## Proteome of axons from cultured wild-type mouse cortical neurons (rows 1–284 of 1139)

Cortical neurons from wild-type mouse embryos at embryonic day 18 were cultured on porous Boyden chamber membranes, with BDNF below to attract growing axons. After 11 days, axons that had crossed to the lower side of the membrane were scraped off and analysed by label-free LC-MS/MS.

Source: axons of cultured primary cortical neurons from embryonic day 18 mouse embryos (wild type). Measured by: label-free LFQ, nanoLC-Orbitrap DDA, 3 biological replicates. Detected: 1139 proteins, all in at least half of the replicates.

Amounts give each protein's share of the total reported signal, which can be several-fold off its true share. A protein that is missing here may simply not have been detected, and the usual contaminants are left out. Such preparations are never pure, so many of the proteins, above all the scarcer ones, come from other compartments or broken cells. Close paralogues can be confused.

- Tuba1a/Tuba3a	8%, known location: cytoplasm and cytoskeleton
- Actg1/Actb	7%, known location: cytoplasm and cytoskeleton
- Tubb4b	4.4%, known location: cytoplasm and cytoskeleton
- Tubb2b	2.8%, known location: cytoplasm and cytoskeleton
- Atp5f1b	2.2%, known location: mitochondrion
- Eno1	2.1%, known location: cytoplasm and cell membrane
- Gapdh	2%, known location: cytoplasm and cytosol
- Dpysl2	1.8%, known location: cytoplasm and cytosol
- Ldha	1.3%, known location: cytoplasm
- Dpysl3	1.2%, known location: cytoplasm and cell projection
- Pkm	1.2%, known location: cytoplasm and nucleus
- Mdh2	1.2%, known location: mitochondrion
- Ppia	1.2%, known location: cytoplasm and secreted
- Atp5f1a	1.1%, known location: mitochondrion and cell membrane
- Aldoa	1.1%, known location: cytoplasm and myofibril
- Tubb5	1%, known location: cytoplasm and cytoskeleton
- Ncam1	1%
- Pgk1	0.96%, known location: cytoplasm and cytosol
- Ywhae	0.95%, known location: nucleus and cytoplasm
- Hspa8	0.94%, known location: cytoplasm and melanosome
- Crmp1	0.93%
- Atp1a3	0.88%, known location: cell membrane
- Actc1/Actg2/Acta2/…	0.82%, known location: cytoplasm and cytoskeleton
- Ywhaz	0.74%, known location: cytoplasm and melanosome
- Gnao1	0.71%, known location: cell membrane and membrane
- Ckb	0.7%, known location: cytoplasm and cytosol
- Pgam1	0.69%
- Slc25a4	0.68%, known location: mitochondrion and membrane
- Tpi1	0.68%, known location: cytoplasm
- Hsp90ab1	0.66%, known location: cytoplasm and melanosome
- Cltc	0.66%, known location: cytoplasmic vesicle membrane and membrane
- Sptan1	0.66%, known location: cytoplasm and cytoskeleton
- Vdac1	0.64%, known location: mitochondrion and cell membrane
- Dpysl5	0.61%, known location: cytoplasm
- Eef1a1	0.59%, known location: cytoplasm and nucleus
- Gpi	0.57%, known location: cytoplasm and secreted
- Cfl1	0.52%, known location: nucleus and cytoplasm
- Map1b	0.52%, known location: cytoplasm and cytoskeleton
- Aco2	0.51%, known location: mitochondrion
- Gnb1	0.48%
- Hspd1	0.46%, known location: mitochondrion
- Tubb3	0.43%, known location: cytoplasm and cytoskeleton
- Got2	0.41%, known location: mitochondrion and cell membrane
- Rps27a/Uba52/Ubb/…	0.4%, known location: cytoplasm and nucleus
- Cs	0.38%, known location: mitochondrion
- Nme2	0.36%, known location: cytoplasm and cell projection
- Mif	0.35%, known location: secreted and cytoplasm
- Cct2	0.33%, known location: cytoplasm
- Dync1h1	0.32%, known location: cytoplasm and cytoskeleton
- Tkt	0.32%
- Stxbp1	0.32%, known location: cytoplasm and cytosol
- Hk1	0.32%, known location: mitochondrion and cytoplasm
- Sptbn1	0.3%, known location: cytoplasm and cytoskeleton
- Mdh1	0.3%, known location: cytoplasm and cytosol
- Hsp90aa1	0.3%, known location: nucleus and cytoplasm
- Uba1	0.29%, known location: cytoplasm and mitochondrion
- Atp1b1	0.29%, known location: cell membrane and apical cell membrane
- Uchl1	0.28%, known location: cytoplasm and endoplasmic reticulum
- Pebp1	0.28%, known location: cytoplasm
- H2ac20/Hist2h2aa1	0.28%, known location: nucleus and chromosome
- Acat2	0.27%, known location: cytoplasm and cytosol
- Cntn1	0.27%, known location: cell membrane
- Ywhag	0.27%, known location: cytoplasm and cytosol
- Hagh	0.26%, known location: mitochondrion and cytoplasm
- Sod1	0.26%, known location: cytoplasm and nucleus
- Prdx2	0.26%, known location: cytoplasm
- Gdi1	0.26%, known location: cytoplasm and Golgi
- Gdi2	0.25%, known location: cytoplasm and membrane
- Idh1	0.24%, known location: cytoplasm and cytosol
- Atp6v1a	0.24%, known location: cytoplasm and cytosol
- Hspe1	0.24%, known location: mitochondrion
- Myh10	0.23%, known location: cell projection and lamellipodium
- Fscn1	0.23%, known location: cytoplasm and cytosol
- Eef2	0.23%, known location: cytoplasm and nucleus
- Mapt	0.22%
- Sdha	0.22%, known location: mitochondrion
- Cycs	0.22%, known location: mitochondrion
- Oxct1	0.22%, known location: mitochondrion
- Ldhb	0.21%, known location: cytoplasm and mitochondrion
- Gpm6a	0.2%, known location: cell membrane and cell projection
- Vamp2/Vamp3	0.2%, known location: cytoplasmic vesicle and secretory vesicle
- Uqcrc1	0.2%, known location: mitochondrion
- Acat1	0.2%, known location: mitochondrion
- Basp1	0.19%, known location: cell membrane and cell projection
- Pdia3	0.19%, known location: endoplasmic reticulum and melanosome
- Vcp	0.19%, known location: cytoplasm and cytosol
- Ntm	0.18%, known location: cell membrane
- Calr	0.18%, known location: endoplasmic reticulum and cytoplasm
- Syt1	0.18%, known location: cytoplasmic vesicle and secretory vesicle membrane
- Fasn	0.17%, known location: cytoplasm and melanosome
- Stx1b	0.17%, known location: membrane
- Ppp2r1a	0.17%, known location: cytoplasm and nucleus
- Hspa9	0.17%, known location: mitochondrion and nucleus
- Slc3a2	0.16%, known location: apical cell membrane and cell membrane
- Syn1	0.16%, known location: synapse and Golgi
- Phb1	0.16%, known location: mitochondrion and nucleus
- Rtn1	0.16%, known location: endoplasmic reticulum and Golgi
- Uqcrc2	0.16%, known location: mitochondrion
- C1qbp	0.16%, known location: mitochondrion and nucleus
- Got1	0.16%, known location: cytoplasm
- Gng2	0.15%, known location: cell membrane
- Atp5pd	0.15%, known location: mitochondrion
- Arhgdia	0.15%, known location: cytoplasm
- Gnb2	0.15%, known location: cytoplasm and perinuclear region
- Camk2b	0.14%, known location: cytoplasm and cytoskeleton
- Hspa5	0.14%, known location: endoplasmic reticulum and melanosome
- Fabp5	0.14%, known location: cytoplasm and nucleus
- L1cam	0.14%, known location: cell membrane and cell projection
- Atp6v1b2	0.14%, known location: apical cell membrane and melanosome
- Arf3	0.14%, known location: Golgi and cytoplasm
- Ube2v2/Ube2v1	0.14%
- Thy1	0.14%, known location: cell membrane
- Phb2	0.13%, known location: mitochondrion and cytoplasm
- Canx	0.13%, known location: endoplasmic reticulum and mitochondrion
- Atp5f1c	0.13%, known location: mitochondrion
- Dld	0.13%, known location: mitochondrion and nucleus
- Atp5po	0.13%, known location: mitochondrion
- Rtn4	0.13%, known location: endoplasmic reticulum and cell membrane
- Dclk1	0.13%
- Ywhaq	0.13%, known location: cytoplasm
- Vim	0.13%, known location: cytoplasm and cytoskeleton
- Stmn1	0.13%, known location: cytoplasm and cytoskeleton
- H3c2	0.13%, known location: nucleus and chromosome
- Cct3	0.12%, known location: cytoplasm
- Aldoc	0.12%
- Vdac2	0.12%, known location: mitochondrion and membrane
- Psmd1	0.12%, detected in 2 of 3
- H2bc4/H2bc18/H2bc9/…	0.12%, known location: nucleus and chromosome
- Slc25a5	0.12%, known location: mitochondrion and membrane
- Rab6b	0.12%, known location: Golgi and endoplasmic reticulum
- Dbn1	0.11%, known location: cytoplasm and cell projection
- Hnrnpa2b1	0.11%, known location: nucleus and nucleoplasm
- Idh3a	0.11%, known location: mitochondrion
- Ywhab	0.11%, known location: cytoplasm and melanosome
- Lsamp	0.11%, known location: cell membrane
- Nptn	0.11%, known location: cell membrane and postsynaptic density
- Oat	0.11%, known location: mitochondrion
- Rab1a	0.11%, known location: Golgi and endoplasmic reticulum
- Nsf	0.11%, known location: cytoplasm
- Snap25	0.11%, known location: cytoplasm and perinuclear region
- Prdx5	0.11%, known location: mitochondrion and cytoplasm
- Eif5a	0.1%, known location: cytoplasm and nucleus
- Slc25a12	0.1%, known location: mitochondrion
- Tpm3	0.1%
- Eno2	0.1%, known location: cytoplasm and cell membrane
- Ank2	0.1%
- Rab7a	0.099%, known location: cytoplasmic vesicle and phagosome membrane
- Cox4i1	0.099%, known location: mitochondrion
- Fh	0.096%, known location: mitochondrion and cytoplasm
- Slc25a3	0.095%, known location: mitochondrion
- Cct6a	0.095%, known location: cytoplasm
- Hsp90b1	0.095%, known location: endoplasmic reticulum and sarcoplasmic reticulum lumen
- Dbi	0.094%, known location: endoplasmic reticulum and Golgi
- Ap2b1	0.093%, known location: cell membrane and membrane
- Gnaq	0.093%, known location: cell membrane and Golgi
- Cadm2	0.092%, known location: cell membrane and synapse
- Cyb5b	0.092%, known location: mitochondrion
- Cct5	0.091%, known location: cytoplasm and cytoskeleton
- Fabp7	0.091%, known location: cytoplasm
- Rab11b/Rab11a	0.09%, known location: recycling endosome membrane and cytoplasmic vesicle
- Ndufs1	0.088%, known location: mitochondrion
- Psap	0.088%, known location: secreted and lysosome
- Snca	0.088%, known location: cytoplasm and membrane
- Gap43	0.087%, known location: cell membrane and cell projection
- Atp5pb	0.086%, known location: mitochondrion
- Pafah1b1	0.086%, known location: cytoplasm and cytoskeleton
- Bsg	0.086%, known location: cell membrane and photoreceptor inner segment
- Atp6v0a1	0.085%, known location: cytoplasmic vesicle and clathrin-coated vesicle membrane
- Bdh1	0.085%, known location: mitochondrion
- Actr1a	0.085%, known location: cytoplasm and cytoskeleton
- Rab3a	0.085%, known location: cytoplasm and cytosol
- Atp6v1e1	0.084%, known location: apical cell membrane and cytoplasmic vesicle
- Ina	0.084%
- Tuba1b	0.084%, known location: cytoplasm and cytoskeleton
- Prkar2b	0.084%, known location: cytoplasm and cell membrane
- Hspa4	0.084%, known location: cytoplasm
- Prdx1	0.083%, known location: cytoplasm
- Cxadr	0.083%, known location: cell membrane and basolateral cell membrane
- Abat	0.082%, known location: mitochondrion
- Cox5a	0.081%, known location: mitochondrion
- Rac1/Rac2	0.081%, known location: cell membrane and melanosome
- Cct4	0.081%, known location: cytoplasm and melanosome
- Acly	0.08%, known location: cytoplasm and cytosol
- Dctn2	0.08%, known location: cytoplasm and cytoskeleton
- Tcp1	0.08%, known location: cytoplasm and cytosol
- Cct8	0.079%, known location: cytoplasm and cytoskeleton
- Pfn1	0.077%, known location: cytoplasm and cytoskeleton
- Actr3	0.076%, known location: cytoplasm and cytoskeleton
- Park7	0.075%, known location: cell membrane and cytoplasm
- Immt	0.074%, known location: mitochondrion
- Dnm1	0.074%, known location: cell membrane and membrane
- Hint1	0.074%, known location: cytoplasm and nucleus
- Uqcrh	0.073%, detected in 2 of 3, known location: mitochondrion
- Ppp1cb	0.073%, known location: cytoplasm and nucleus
- Opcml	0.073%
- Syp	0.072%, known location: cytoplasmic vesicle and secretory vesicle
- Map1lc3b	0.072%, known location: cytoplasmic vesicle and autophagosome membrane
- Pdhb	0.072%, known location: mitochondrion
- Psma5	0.071%, known location: cytoplasm and nucleus
- Rab2a	0.071%, known location: endoplasmic reticulum and melanosome
- Cyc1	0.071%, known location: mitochondrion
- Fam162a	0.071%, known location: mitochondrion
- Psma7	0.07%, known location: cytoplasm and nucleus
- Psma6	0.07%, known location: cytoplasm and nucleus
- Acot7	0.069%, known location: cytoplasm and cytosol
- Atp5pf	0.069%, known location: mitochondrion
- Sfxn3	0.069%, known location: mitochondrion
- Vsnl1	0.068%
- Ap2a1	0.068%, known location: cell membrane and membrane
- Ppp3ca	0.068%, known location: cytoplasm and cell membrane
- Ddah1	0.068%
- Wdr1	0.067%, known location: cytoplasm and cytoskeleton
- Sod2	0.067%, known location: mitochondrion
- Dpysl4	0.067%, known location: cytoplasm
- Cct7	0.066%, known location: cytoplasm
- Dlat	0.066%, known location: mitochondrion
- Ap2a2	0.065%, known location: cell membrane and membrane
- Mtpn	0.065%, known location: cytoplasm and nucleus
- Atp5mg	0.065%, known location: mitochondrion
- Atp2b2	0.064%, known location: cell membrane and apical cell membrane
- Idh3b	0.064%
- Mtco2	0.064%, known location: mitochondrion
- P4hb	0.064%, known location: endoplasmic reticulum and melanosome
- Eif4a1	0.064%, known location: cytoplasm and perinuclear region
- Glud1	0.062%, known location: mitochondrion and endoplasmic reticulum
- Pdha1	0.062%, known location: mitochondrion
- Ppib	0.062%, known location: endoplasmic reticulum and melanosome
- Psat1	0.062%
- Pfkm	0.061%, known location: cytoplasm and cell projection
- Ppp2ca/Ppp2cb	0.061%, known location: cytoplasm and nucleus
- Rab14	0.061%, known location: recycling endosome and early endosome membrane
- Scrn1	0.06%, known location: cytoplasm
- Kif5c	0.06%, known location: cytoplasm and cytoskeleton
- Tmsb10	0.06%, known location: cytoplasm and cytoskeleton
- Ywhah	0.06%, known location: cytoplasm
- Cat	0.059%, known location: peroxisome
- Uqcrfs1	0.059%, known location: mitochondrion
- Cisd1	0.059%, known location: mitochondrion
- Npepps	0.059%, known location: cytoplasm and cytosol
- Atp6v0d1	0.059%, known location: membrane and lysosome
- Atp2b1	0.058%, known location: cell membrane and basolateral cell membrane
- Prdx3	0.058%, known location: mitochondrion and cytoplasm
- Hnrnpk	0.057%, known location: cytoplasm and nucleus
- Aars1	0.056%, known location: cytoplasm and nucleus
- Dcx	0.056%, known location: cytoplasm and cell projection
- Tubb4a	0.056%, known location: cytoplasm and cytoskeleton
- Dynll2	0.056%, known location: cytoplasm and cytoskeleton
- Stip1	0.056%, known location: cytoplasm and nucleus
- Hnrnpa1	0.055%, known location: nucleus and cytoplasm
- Rab10	0.055%, known location: cytoplasmic vesicle membrane and Golgi
- Mapre1	0.055%, known location: cytoplasm and cytoskeleton
- Atp2a2	0.055%, known location: endoplasmic reticulum and sarcoplasmic reticulum membrane
- Pfkl	0.054%, known location: cytoplasm
- Arpc4	0.053%, known location: cytoplasm and cytoskeleton
- Amph	0.053%, known location: cytoplasmic vesicle and secretory vesicle
- Map2	0.053%, known location: cytoplasm and cytoskeleton
- Rala	0.053%, known location: cell membrane and cleavage furrow
- Cd200	0.052%, known location: cell membrane
- Arpc2	0.052%, known location: cytoplasm and cytoskeleton
- Ube2n	0.052%, known location: nucleus and cytoplasm
- Tmsb4x	0.052%, known location: cytoplasm and cytoskeleton
- Fabp3	0.051%, detected in 2 of 3, known location: cytoplasm
- Stx1a	0.051%, known location: cytoplasmic vesicle and secretory vesicle
- Gars1	0.051%, known location: cytoplasm and mitochondrion
- Gstm1	0.051%, known location: cytoplasm
- Dnm1l	0.051%, known location: cytoplasm and cytosol
- Marcks	0.051%, known location: cell membrane and cytoplasm
- Fkbp1a	0.05%, known location: cytoplasm and cytosol
- Dlst	0.05%, known location: mitochondrion and nucleus
- Gpc1	0.049%, known location: cell membrane and endosome
- Arl8a	0.049%, known location: late endosome membrane and lysosome
- Pafah1b3	0.049%, known location: cytoplasm
- Ndufs3	0.049%, known location: mitochondrion
- Prdx6	0.049%, known location: cytoplasm and lysosome
- Snap91	0.049%, known location: cell membrane and membrane
- Dstn	0.048%
- Cand1	0.048%, known location: cytoplasm and nucleus
- Rab5c	0.048%, known location: cell membrane and early endosome membrane
- Gstp1/Gstp2	0.048%, known location: cytoplasm and mitochondrion
- Vps35	0.047%, known location: cytoplasm and membrane
- Yars1	0.047%, known location: cytoplasm and nucleus
- Vdac3	0.047%, known location: mitochondrion and membrane
- Sars1	0.046%, known location: cytoplasm and nucleus
- Hnrnpa3	0.045%, known location: nucleus

Tubulins and actin lead the list. The collapsin response mediator proteins Dpysl2, Dpysl3, Dpysl5 and Crmp1 and Map1b, all typical of growing axons and growth cones, are also prominent. Tubb3, a neuronal beta-tubulin, is also well represented.